## Protein content of small extracellular vesicles from human MCF-10A breast epithelial cells (1 to 171 of 2057)

Small extracellular vesicles, including exosomes, are membrane-bound particles that cells release into their surroundings. They carry proteins from the parent cell and are studied as potential non-invasive biomarkers. Here, vesicles were collected from the culture medium of the non-cancerous human breast epithelial line MCF-10A and their proteins measured by label-free mass spectrometry.

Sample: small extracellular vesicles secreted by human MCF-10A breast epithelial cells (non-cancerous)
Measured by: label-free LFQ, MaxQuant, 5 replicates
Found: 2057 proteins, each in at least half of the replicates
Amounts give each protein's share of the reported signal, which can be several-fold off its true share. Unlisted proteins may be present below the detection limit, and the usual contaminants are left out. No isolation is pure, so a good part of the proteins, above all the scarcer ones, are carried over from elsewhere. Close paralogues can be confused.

| gene | protein | share (%) | seen in | usual location |
| --- | --- | --- | --- | --- |
| ACTG1 | Actin, cytoplasmic 2 | 3.1 | 5/5 | cytoplasm and cytoskeleton |
| RPS27A/UBA52 | Ubiquitin-ribosomal protein eS31 fusion protein | 2.7 | 5/5 | cytoplasm and nucleus |
| ANXA2 | Annexin A2 | 2.4 | 5/5 | secreted and extracellular space |
| MUC1 | Mucin-1 | 2.1 | 5/5 | apical cell membrane and secreted |
| ANPEP | Aminopeptidase N | 2.1 | 5/5 | cell membrane |
| CD9 | CD9 antigen | 1.9 | 5/5 | cell membrane and membrane |
| GAPDH | Glyceraldehyde-3-phosphate dehydrogenase | 1.7 | 5/5 | cytoplasm and cytosol |
| S100A8 | Protein S100-A8 | 1.2 | 5/5 | secreted and cytoplasm |
| S100A6 | Protein S100-A6 | 1.2 | 5/5 | nucleus and cytoplasm |
| LDHA | L-lactate dehydrogenase A chain | 1.1 | 5/5 | cytoplasm |
| CD59 | CD59 glycoprotein | 1.1 | 5/5 | cell membrane and secreted |
| ACTA1/ACTC1/ACTA2/… | Actin, alpha skeletal muscle | 1.1 | 5/5 | cytoplasm and cytoskeleton |
| GPRC5A | Retinoic acid-induced protein 3 | 1 | 5/5 | cell membrane and cytoplasmic vesicle membrane |
| GSTP1 | Glutathione S-transferase P | 1 | 5/5 | cytoplasm and mitochondrion |
| YWHAZ | 14-3-3 protein zeta/delta | 0.99 | 5/5 | cytoplasm and melanosome |
| ACTBL2 | Beta-actin-like protein 2 | 0.89 | 4/5 | cytoplasm and cytoskeleton |
| ANXA1 | Annexin A1 | 0.89 | 5/5 | nucleus and cytoplasm |
| EEF1A1 | Elongation factor 1-alpha 1 | 0.81 | 5/5 | cytoplasm and nucleus |
| S100A16 | Protein S100-A16 | 0.8 | 5/5 | nucleus and nucleolus |
| EZR | Ezrin | 0.8 | 5/5 | apical cell membrane and cell projection |
| S100A14 | Protein S100-A14 | 0.79 | 5/5 | cytoplasm |
| S100A10 | Protein S100-A10 | 0.69 | 5/5 |  |
| CALM3/CALM2/CALM1 | Calmodulin-3 | 0.69 | 5/5 | cytoplasm and cytoskeleton |
| S100A9 | Protein S100-A9 | 0.67 | 5/5 | secreted and cytoplasm |
| S100A11 | Protein S100-A11 | 0.66 | 5/5 | cytoplasm and nucleus |
| MSN | Moesin | 0.64 | 5/5 | cell membrane and cytoplasm |
| PPIA | Peptidyl-prolyl cis-trans isomerase A | 0.64 | 5/5 | cytoplasm and secreted |
| A0AA49Q0E5 | Mucin 16 | 0.61 | 5/5 |  |
| MIF | Macrophage migration inhibitory factor | 0.6 | 5/5 | secreted and cytoplasm |
| PKM | Pyruvate kinase PKM | 0.6 | 5/5 | cytoplasm and nucleus |
| SDCBP | Syntenin-1 | 0.59 | 5/5 | cell junction and focal adhesion |
| SFN | 14-3-3 protein sigma | 0.59 | 5/5 | cytoplasm and nucleus |
| ENO1 | Alpha-enolase | 0.58 | 5/5 | cytoplasm and cell membrane |
| YWHAE | 14-3-3 protein epsilon | 0.58 | 5/5 | nucleus and cytoplasm |
| GNB1 | Guanine nucleotide-binding protein G(I)/G(S)/G(T) subunit beta-1 | 0.56 | 5/5 |  |
| DST | Dystonin | 0.55 | 5/5 | cytoplasm and cytoskeleton |
| CLIC1 | Chloride intracellular channel protein 1 | 0.53 | 5/5 | nucleus and cytoplasm |
| HSPB1 | Heat shock protein beta-1 | 0.51 | 5/5 | cytoplasm and nucleus |
| TACSTD2 | Tumor-associated calcium signal transducer 2 | 0.47 | 5/5 | membrane |
| SDCBP2 | Syntenin-2 | 0.44 | 5/5 | cytoplasm and nucleus |
| STOM | Stomatin | 0.44 | 5/5 | cell membrane and cytoplasm |
| GNAI2 | Guanine nucleotide-binding protein G(i) subunit alpha-2 | 0.43 | 5/5 | cytoplasm and cytoskeleton |
| PRDX1 | Peroxiredoxin-1 | 0.43 | 5/5 | cytoplasm and melanosome |
| TUBA1B | Tubulin alpha-1B chain | 0.41 | 5/5 | cytoplasm and cytoskeleton |
| ACTB | Actin, cytoplasmic 1 | 0.39 | 5/5 | cytoplasm and cytoskeleton |
| PGK1 | Phosphoglycerate kinase 1 | 0.39 | 5/5 | cytoplasm and cytosol |
| ALDOA | Fructose-bisphosphate aldolase A | 0.38 | 5/5 | cytoplasm and myofibril |
| TPI1 | Triosephosphate isomerase | 0.37 | 5/5 | cytoplasm |
| RHOC | Rho-related GTP-binding protein RhoC | 0.37 | 5/5 | cell membrane and cleavage furrow |
| S100P | Protein S100-P | 0.36 | 5/5 | nucleus and cytoplasm |
| HSPA8 | Heat shock cognate 71 kDa protein | 0.35 | 5/5 | cytoplasm and melanosome |
| RAC1 | Ras-related C3 botulinum toxin substrate 1 | 0.34 | 5/5 | cell membrane and melanosome |
| CFL1 | Cofilin-1 | 0.33 | 5/5 | nucleus and cytoplasm |
| ATP1A1 | Sodium/potassium-transporting ATPase subunit alpha-1 | 0.33 | 5/5 | cell membrane and basolateral cell membrane |
| MFGE8 | Lactadherin | 0.32 | 5/5 | membrane and secreted |
| PDCD6IP | Programmed cell death 6-interacting protein | 0.32 | 5/5 | cytoplasm and cytosol |
| PFN1 | Profilin-1 | 0.32 | 5/5 | cytoplasm and cytoskeleton |
| ARF1/ARF3 | ADP-ribosylation factor 1 | 0.3 | 5/5 | Golgi and synapse |
| GLUL | Glutamine synthetase | 0.3 | 5/5 | cytoplasm and cytosol |
| S100A2 | Protein S100-A2 | 0.3 | 5/5 |  |
| B4DVJ0 | Glucose-6-phosphate isomerase | 0.29 | 5/5 |  |
| GNG12 | Guanine nucleotide-binding protein G(I)/G(S)/G(O) subunit gamma-12 | 0.28 | 5/5 | cell membrane |
| ACTN4 | Alpha-actinin-4 | 0.28 | 5/5 | nucleus and cytoplasm |
| RAB6A | Ras-related protein Rab-6A | 0.28 | 5/5 | Golgi and cytoplasmic vesicle |
| HSPA1A/HSPA1B | Heat shock 70 kDa protein 1A | 0.28 | 5/5 | cytoplasm and nucleus |
| LGALS3 | Galectin-3 | 0.27 | 5/5 | cytoplasm and nucleus |
| SLC44A2 | Choline transporter-like protein | 0.27 | 5/5 |  |
| GNB2 | Guanine nucleotide-binding protein G(I)/G(S)/G(T) subunit beta-2 | 0.26 | 5/5 | cytoplasm and perinuclear region |
| CLIC4 | Chloride intracellular channel protein 4 | 0.26 | 5/5 | cytoplasm and cytoskeleton |
| GNAI3 | Guanine nucleotide-binding protein G(i) subunit alpha-3 | 0.26 | 5/5 | cytoplasm and cell membrane |
| CRABP2 | Cellular retinoic acid-binding protein 2 | 0.25 | 5/5 | cytoplasm and endoplasmic reticulum |
| ROCK2 | Rho-associated protein kinase 2 | 0.25 | 5/5 | cytoplasm and cell membrane |
| MSLN | Mesothelin | 0.25 | 5/5 | cell membrane and Golgi |
| RAP1B/RAP1BL | Ras-related protein Rap-1b | 0.25 | 5/5 | cell membrane and cytoplasm |
| CD151 | CD151 antigen | 0.24 | 5/5 | cell membrane |
| FABP5 | Fatty acid-binding protein 5 | 0.24 | 5/5 | cytoplasm and nucleus |
| B4DKV4 | cDNA FLJ60647, highly similar to Keratin, type II cytoskeletal 6B | 0.23 | 5/5 |  |
| HSP90AB1 | Heat shock protein HSP 90-beta | 0.23 | 5/5 | cytoplasm and melanosome |
| HLA-A | HLA class I histocompatibility antigen, A alpha chain | 0.23 | 5/5 | cell membrane and endoplasmic reticulum |
| TUBB4B | Tubulin beta-4B chain | 0.23 | 5/5 | cytoplasm and cytoskeleton |
| CKMT1A | Creatine kinase U-type, mitochondrial | 0.21 | 5/5 | mitochondrion |
| NHERF1 | Na(+)/H(+) exchange regulatory cofactor NHE-RF1 | 0.21 | 5/5 | cytoplasm and apical cell membrane |
| LDHB | L-lactate dehydrogenase B chain | 0.21 | 5/5 | cytoplasm and mitochondrion |
| RALB | Ras-related protein Ral-B | 0.2 | 5/5 | cell membrane and midbody |
| CD109 | CD109 antigen | 0.2 | 5/5 | cell membrane |
| MME | Neprilysin | 0.2 | 5/5 | cell membrane |
| CD55 | Complement decay-accelerating factor | 0.2 | 5/5 | cell membrane and secreted |
| DSG3 | Desmoglein-3 | 0.2 | 5/5 | cell membrane and cell junction |
| YWHAQ | 14-3-3 protein theta | 0.19 | 5/5 | cytoplasm |
| EPS8L2 | Epidermal growth factor receptor kinase substrate 8-like protein 2 | 0.19 | 5/5 | cytoplasm and cell projection |
| PGAM1 | Phosphoglycerate mutase 1 | 0.19 | 5/5 |  |
| CEACAM1 | Cell adhesion molecule CEACAM1 | 0.19 | 5/5 | cell membrane and lateral cell membrane |
| YWHAG | 14-3-3 protein gamma | 0.19 | 5/5 | cytoplasm and cytosol |
| TUBB8 | Tubulin beta-8 chain | 0.19 | 5/5 | cytoplasm and cytoskeleton |
| MYL6 | Myosin light polypeptide 6 | 0.19 | 5/5 |  |
| CD14 | Monocyte differentiation antigen CD14 | 0.19 | 5/5 | cell membrane and secreted |
| JUP | Junction plakoglobin | 0.19 | 5/5 | cell junction and adherens junction |
| BSG | Basigin | 0.19 | 5/5 | melanosome and cell membrane |
| CDC42 | Cell division control protein 42 homolog | 0.19 | 5/5 | cell membrane and cytoplasm |
| CD81 | CD81 antigen | 0.19 | 5/5 | cell membrane and basolateral cell membrane |
| LXN | Latexin | 0.18 | 5/5 | cytoplasm |
| CD82 | CD82 antigen | 0.18 | 5/5 | cell membrane and cytoplasmic vesicle |
| TXN | Thioredoxin | 0.18 | 5/5 | nucleus and cytoplasm |
| PTGFRN | Prostaglandin F2 receptor negative regulator | 0.18 | 5/5 | endoplasmic reticulum and Golgi |
| CD44 | CD44 antigen | 0.18 | 5/5 | cell membrane and cell projection |
| RHOG | Rho-related GTP-binding protein RhoG | 0.17 | 5/5 | cell membrane |
| TAGLN2 | Transgelin-2 | 0.17 | 5/5 |  |
| RHOA | Transforming protein RhoA | 0.17 | 5/5 | cell membrane and cytoplasm |
| PRDX5 | Peroxiredoxin-5, mitochondrial | 0.17 | 5/5 | mitochondrion and cytoplasm |
| YWHAB | 14-3-3 protein beta/alpha | 0.17 | 5/5 | cytoplasm and melanosome |
| CLTC | Clathrin heavy chain 1 | 0.17 | 5/5 | cytoplasmic vesicle membrane and membrane |
| SERPINB5 | Serpin B5 | 0.17 | 5/5 | secreted and extracellular space |
| TSPAN1 | Tetraspanin-1 | 0.17 | 5/5 | cell membrane and lysosome |
| RAB10 | Ras-related protein Rab-10 | 0.17 | 5/5 | cytoplasmic vesicle membrane and Golgi |
| HSP90AA1 | Heat shock protein HSP 90-alpha | 0.17 | 5/5 | nucleus and cytoplasm |
| IQGAP1 | Ras GTPase-activating-like protein IQGAP1 | 0.16 | 5/5 | cell membrane and nucleus |
| PSCA | Prostate stem cell antigen | 0.16 | 5/5 | cell membrane |
| VPS28 | Vacuolar protein sorting-associated protein 28 homolog | 0.15 | 5/5 | cell membrane and late endosome membrane |
| MUC21 | Mucin-21 | 0.15 | 5/5 | cell membrane |
| CHMP4B | Charged multivesicular body protein 4b | 0.15 | 5/5 | cytoplasm and cytosol |
| GDI2 | Rab GDP dissociation inhibitor beta | 0.15 | 5/5 | cytoplasm and membrane |
| PLAUR | Urokinase plasminogen activator surface receptor | 0.15 | 5/5 | cell membrane and cell projection |
| CHMP2A | Charged multivesicular body protein 2a | 0.15 | 5/5 | late endosome membrane and nucleus |
| ACTR2 | Actin-related protein 2 | 0.15 | 5/5 | cytoplasm and cytoskeleton |
| GNA11 | Guanine nucleotide-binding protein subunit alpha-11 | 0.14 | 5/5 | cell membrane and cytoplasm |
| MYO1C | Unconventional myosin-Ic | 0.14 | 5/5 | cytoplasm and nucleus |
| NIBAN2 | Protein Niban 2 | 0.14 | 5/5 | cytoplasm and cytosol |
| MAL2 | Protein MAL2 | 0.14 | 5/5 | cell membrane and apical cell membrane |
| ARPC4 | Actin-related protein 2/3 complex subunit 4 | 0.14 | 5/5 | cytoplasm and cytoskeleton |
| CAPG | Macrophage-capping protein | 0.14 | 5/5 | nucleus and cytoplasm |
| SLC6A14 | Sodium- and chloride-dependent neutral and basic amino acid transporter B(0+) | 0.13 | 5/5 | membrane and apical cell membrane |
| ACTR3 | Actin-related protein 3 | 0.13 | 5/5 | cytoplasm and cytoskeleton |
| ANXA5 | Annexin A5 | 0.13 | 5/5 |  |
| F3 | Tissue factor | 0.13 | 5/5 | membrane and secreted |
| PRDX6 | Peroxiredoxin-6 | 0.13 | 5/5 | cytoplasm and lysosome |
| RAB11A | Ras-related protein Rab-11A | 0.13 | 5/5 | cell membrane and endosome membrane |
| NME2 | Nucleoside diphosphate kinase B | 0.13 | 5/5 | cytoplasm and cell projection |
| GNB4 | Guanine nucleotide-binding protein subunit beta-4 | 0.13 | 5/5 |  |
| Q9NXI0 | cDNA FLJ20242 fis, clone COLF6369 | 0.13 | 5/5 |  |
| DKFZp686J1372 | Epididymis luminal protein 189 | 0.12 | 5/5 |  |
| ARPC5 | Actin-related protein 2/3 complex subunit 5 | 0.12 | 5/5 | cytoplasm and cytoskeleton |
| B7Z992 | Gelsolin | 0.12 | 5/5 |  |
| ANXA11 | Annexin A11 | 0.12 | 5/5 | cytoplasm and melanosome |
| ARF6 | ADP-ribosylation factor 6 | 0.12 | 5/5 | cytoplasm and cytosol |
| CAPZA1 | F-actin-capping protein subunit alpha-1 | 0.12 | 5/5 | cytoplasm and cytoskeleton |
| ARHGDIA | Rho GDP-dissociation inhibitor 1 | 0.12 | 5/5 | cytoplasm |
| GNAQ | Guanine nucleotide-binding protein G(q) subunit alpha | 0.12 | 5/5 | cell membrane and Golgi |
| KRAS | GTPase KRas | 0.12 | 5/5 | cell membrane and endomembrane system |
| EPS8L1 | Epidermal growth factor receptor kinase substrate 8-like protein 1 | 0.12 | 5/5 | cytoplasm |
| CHMP1B | Charged multivesicular body protein 1b | 0.12 | 5/5 | cytoplasm and cytosol |
| RALA | Ras-related protein Ral-A | 0.12 | 5/5 | cell membrane and cleavage furrow |
| PRSS8 | Prostasin | 0.12 | 5/5 | cell membrane and secreted |
| EEF2 | Elongation factor 2 | 0.12 | 5/5 | cytoplasm and nucleus |
| ANXA3 | Annexin A3 | 0.12 | 5/5 |  |
| FLOT1 | Flotillin-1 | 0.12 | 5/5 | cell membrane and endosome |
| GNG5 | Guanine nucleotide-binding protein G(I)/G(S)/G(O) subunit gamma-5 | 0.12 | 5/5 | cell membrane |
| PRDX2 | Peroxiredoxin-2 | 0.12 | 5/5 | cytoplasm |
| LSR | LSR protein | 0.11 | 5/5 |  |
| PDCD10 | Programmed cell death protein 10 | 0.11 | 5/5 | cytoplasm and Golgi |
| PROM2 | Prominin-2 | 0.11 | 5/5 | apical cell membrane and basolateral cell membrane |
| WDR1 | WD repeat-containing protein 1 | 0.11 | 5/5 | cytoplasm and cytoskeleton |
| RAP2B | Ras-related protein Rap-2b | 0.11 | 5/5 | recycling endosome membrane |
| ATP2B4 | Plasma membrane calcium-transporting ATPase 4 | 0.11 | 5/5 | cell membrane and cell projection |
| AP3B1 | AP-3 complex subunit beta-1 | 0.11 | 5/5 | cytoplasmic vesicle and clathrin-coated vesicle membrane |
| BROX | BRO1 domain-containing protein BROX | 0.11 | 5/5 | nucleus |
| TMBIM1 | Protein lifeguard 3 | 0.11 | 5/5 | membrane and lysosome |
| LMNA | Prelamin-A/C | 0.1 | 5/5 | nucleus and nucleoplasm |
| PLAU | Urokinase-type plasminogen activator | 0.1 | 5/5 | secreted |
| TSPAN14 | Tetraspanin-14 | 0.1 | 5/5 | cell membrane |
| RAB5C | Ras-related protein Rab-5C | 0.1 | 5/5 | cell membrane and early endosome membrane |
| CNP | 2',3'-cyclic-nucleotide 3'-phosphodiesterase | 0.1 | 5/5 | membrane and melanosome |

Typical vesicle proteins rank high, including the tetraspanin CD9, syntenin-1 and -2, CD59, stomatin, and several annexins and S100 proteins. Membrane glycoproteins such as mucin-1, mucin-16, aminopeptidase N (ANPEP) and TACSTD2 are also prominent, reflecting the epithelial surface of the parent cells. Like any vesicle preparation, the material may include some co-isolated non-vesicular proteins.